Title: Homo sapiens Immunoglobulin heavy variable 1-2 (IGHV1-2) [P23083]

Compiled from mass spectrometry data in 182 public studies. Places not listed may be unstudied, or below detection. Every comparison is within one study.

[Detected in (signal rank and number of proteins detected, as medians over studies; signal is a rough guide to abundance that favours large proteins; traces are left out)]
• follicular fluid: no. 75 of 980 (1 study)
• tear fluid: no. 120 of 2100 (4 studies, 63 to 940)
• dermal interstitial fluid: no. 120 of 900 (1 study)
• bronchoalveolar lavage fluid: no. 160 of 1400 (2 studies, 140 to 180)
• mural thrombus: no. 210 of 1700 (1 study)
• blood: no. 140 of 710 (1 study)
• bile: no. 240 of 2000 (2 studies, 230 to 250)
• ovary: no. 260 of 2300 (1 study)
• drain fluid: no. 240 of 1500 (1 study)
• surgical drain fluid: no. 260 of 1700 (1 study)
• blood plasma (Homo sapiens with Severe acute respiratory syndrome coronavirus 2): no. 110 of 290 (1 study)
• feces: no. 160 of 610 (1 study)
• blood serum: no. 140 of 390 (19 studies, middle half 91 to 190)
• blood plasma: no. 150 of 360 (52 studies, middle half 110 to 180)
• aqueous humor: no. 220 of 780 (5 studies, 170 to 700)
• melanoma: no. 570 of 4800 (1 study)
• outer annulus fibrosus: no. 350 of 1500 (1 study)
• cerebrospinal fluid: no. 290 of 900 (14 studies, middle half 170 to 480)
• heart: no. 700 of 4300 (2 studies, 500 to 900)
• saliva: no. 310 of 820 (5 studies, 140 to 580)
• sputum: no. 460 of 1800 (3 studies, 310 to 740)
• exhaled breath condensate: no. 180 of 270 (1 study)
• left ventricle myocardium: no. 580 of 2800 (1 study)
• ocular surface: no. 440 of 1600 (1 study)
• synovial fluid: no. 210 of 310 (1 study)
• amniotic fluid: no. 500 of 1700 (2 studies, 270 to 730)
• breast: no. 860 of 4200 (2 studies, 850 to 870)
• appendix: no. 620 of 2000 (1 study)
• vitreous humor: no. 340 of 540 (1 study)
• aortic valve: no. 920 of 3800 (1 study)
• gingival crevicular fluid: no. 440 of 880 (1 study)
• seminal vesicle: no. 670 of 1800 (1 study)
• nasal secretions: no. 590 of 1400 (1 study)
• tear fluid and conjunctival cells: no. 540 of 1100 (1 study)
• skin: no. 1100 of 4300 (4 studies, 180 to 1800)
• ovarian carcinoma: no. 1200 of 4400 (1 study)
• lymph node: no. 800 of 2000 (1 study)
• tonsil: no. 880 of 2200 (1 study)
• skull: no. 1200 of 4200 (2 studies, 1100 to 1400)
• carotid atherosclerotic plaque: no. 1400 of 4400 (1 study)
• head and neck squamous cell carcinoma tumor: no. 2100 of 9200 (1 study)
• placenta: no. 1100 of 2500 (1 study)
• anus: no. 1100 of 2600 (1 study)
• uterine fluid: no. 1100 of 2400 (1 study)
• prostate: no. 1200 of 2500 (1 study)
• thyroid: no. 1100 of 2000 (2 studies, 970 to 1200)
• vertebra: no. 1900 of 5700 (1 study)
• thoracic aorta: no. 2100 of 6800 (1 study)
• myocardium: no. 1400 of 2800 (1 study)
• adrenal gland: no. 2200 of 6300 (3 studies, 2200 to 3600)
• kidney tubules: no. 1900 of 5000 (1 study)
• skull bone marrow: no. 1800 of 4300 (1 study)
• pancreatic stroma: no. 2200 of 5300 (1 study)
• meninges: no. 1700 of 3100 (1 study)
• infrarenal aorta: no. 1600 of 2300 (1 study)
• colon: no. 2000 of 3500 (2 studies, 890 to 3100)
• thyroid gland: no. 2100 of 4000 (1 study)
• liver: no. 2400 of 4900 (4 studies, 930 to 3200)
• liver metastasis: no. 2900 of 7000 (1 study)
• breast tumor: no. 3200 of 6700 (1 study)
• pelvis: no. 2900 of 5400 (1 study)
• ovarian tumor: no. 3700 of 7300 (3 studies, 1700 to 4300)
• exocrine pancreas parenchyma: no. 3300 of 5900 (1 study)
• frontal cortex: no. 2800 of 4100 (1 study)
• lung adenocarcinoma: no. 3000 of 4800 (2 studies, 160 to 5900)
• lung: no. 3800 of 7300 (4 studies, 1300 to 5200)
• lung tumor: no. 3900 of 6800 (2 studies, 3200 to 4500)
• colorectal tumor: no. 4400 of 8000 (2 studies, 3500 to 5400)
• medulloblastoma: no. 5300 of 8200 (1 study)
• medulloblastoma tumor: no. 5400 of 8300 (1 study)

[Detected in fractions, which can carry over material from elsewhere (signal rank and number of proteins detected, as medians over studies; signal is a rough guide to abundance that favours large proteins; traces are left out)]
• blood plasma, extracellular vesicles: no. 62 of 700 (4 studies, 31 to 110)
• urine, extracellular vesicles: no. 200 of 2800 (2 studies, 89 to 320)
• blood plasma, perchloric acid-soluble fraction: no. 150 of 660 (1 study)
• ascites, extracellular vesicles: no. 600 of 2900 (1 study)

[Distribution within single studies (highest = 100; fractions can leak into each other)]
• skull 100, vertebra 69, pelvis 40
• fractions of blood plasma: whole 100, extracellular vesicles 52, depleted of abundant proteins 3

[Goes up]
• severe vs mild COVID-19 — extracellular vesicles isolated from human blood plasma — 2.5× (n=8)
• non-peripartum cardiomyopathy vs healthy donors — left ventricular myocardium of adult women — 2× (n=4)
• aneurysm tissue without thrombus vs control aorta — infrarenal abdominal aorta tissue from human adults — 4.8× (n=5)
• CKD stage 5 vs healthy controls — urine of adult people — 25× (n=6)
• CKD stage 5 vs CKD stage 1 — urine of adult people — 3× (n=9)
• recipients 4 weeks after transplantation vs donors before transplantation — urine of people in living kidney transplantation — 2× (n=23)
• reconditioning with whole blood vs decellularized — tissue-engineered human veins — 4× (n=15)

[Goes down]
• adrenocortical tumour vs normal adrenal tissue — adrenal gland tissue from children — 2× (n=32)
• corneal endothelial cell dysfunction (bullous keratopathy) vs cataract control — aqueous humor of individual adult patients, depleted of abundant proteins — 2.5× (n=7)
• 7 days storage vs immediate processing, citrate tube — large extracellular vesicles isolated from blood plasma of healthy adults — 6.3× (n=3)
• third trimester vs first trimester, unassisted conception — blood plasma of women with a live birth after infertility — 2.3× (n=4)
• invasive carcinoma vs FOXJ1-negative epithelium — laser-microdissected epithelial cells from human fallopian tube lesions and high-grade serous carcinoma — 2.1× (n=6)

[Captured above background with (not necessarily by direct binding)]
• streptolysin O pull-down vs GFP alone, undiluted plasma — Strep-Tactin pull-downs from pooled human blood plasma — 9.6× (n=3, technical repeats)
• C5a peptidase pull-down vs GFP alone, undiluted plasma — Strep-Tactin pull-downs from pooled human blood plasma — 8.4× (n=3, technical repeats)
• streptolysin O pull-down vs GFP alone, plasma diluted to 50% — Strep-Tactin pull-downs from pooled human blood plasma — 9.4× (n=3, technical repeats)
• C5a peptidase pull-down vs GFP alone, plasma diluted to 50% — Strep-Tactin pull-downs from pooled human blood plasma — 7.5× (n=3, technical repeats)

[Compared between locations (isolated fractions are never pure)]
• EV-rich SEC fraction vs bulk protein SEC fraction — Homo sapiens ascites — 4.7× lower (n=12)
• skull vs pelvis — Homo sapiens — 2.5× higher (n=15)
• subacromial bursa vs supraspinatus tendon — Homo sapiens — 2.4× lower (n=7)